## Prr15 Proline-rich protein 15 in Mus musculus

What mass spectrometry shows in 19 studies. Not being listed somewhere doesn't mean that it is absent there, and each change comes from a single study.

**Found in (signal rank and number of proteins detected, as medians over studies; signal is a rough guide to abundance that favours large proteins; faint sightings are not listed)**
prostate: rank 1800 of 3100 (2 studies, 1700 to 1900)
aorta: rank 2600 of 4800 (1 study)
testis: rank 3300 of 7800 (2 studies, 2700 to 3900)
cecum: rank 2500 of 4200 (1 study)
intestine: rank 3500 of 7800 (2 studies, 2500 to 4500)
sciatic nerve: rank 3300 of 5800 (2 studies, 2800 to 3800)
small intestine epithelium: rank 3100 of 4900 (1 study)
kidney tubules: rank 4000 of 6100 (2 studies, 3700 to 4300)
intestinal epithelial cells: rank 4700 of 7300 (1 study)
kidney: rank 5300 of 8600 (2 studies, 4300 to 6300)
kidney glomerulus: rank 5500 of 8800 (1 study)
brain: rank 6900 of 11000 (1 study)

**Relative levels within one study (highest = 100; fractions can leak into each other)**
liver 100, kidney 30, brain 25

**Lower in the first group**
anti-THSD7A IgG vs control IgG, in wild-type mice — isolated glomeruli of mice — 1.6x (n=7)

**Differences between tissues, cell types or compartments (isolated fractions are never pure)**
Lgr5-high cells vs Lgr5-low cells — Mus musculus — 1.5x lower (n=12)
liver vs brain — Mus musculus — 4x higher (n=2)

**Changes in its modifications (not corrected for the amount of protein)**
S107 phosphorylation (Q9D1T5): 450 mOsm/l medium vs 350 mOsm/l control, both at 37 °C — quiescent primary lung fibroblasts from mice, grown to confluence in culture — 2.1x higher (n=2)
S107 phosphorylation (Q9D1T5): 32 °C vs 37 °C, both in 350 mOsm/l medium — quiescent primary lung fibroblasts from mice, grown to confluence in culture — 1.5x higher (n=2)
S39 phosphorylation (Q9D1T5): 450 mOsm/l medium vs 350 mOsm/l control, both at 37 °C — quiescent primary lung fibroblasts from mice, grown to confluence in culture — 1.4x higher (n=2)
S39 phosphorylation (Q9D1T5): 32 °C vs 37 °C, both in 350 mOsm/l medium — quiescent primary lung fibroblasts from mice, grown to confluence in culture — 1.5x higher (n=2)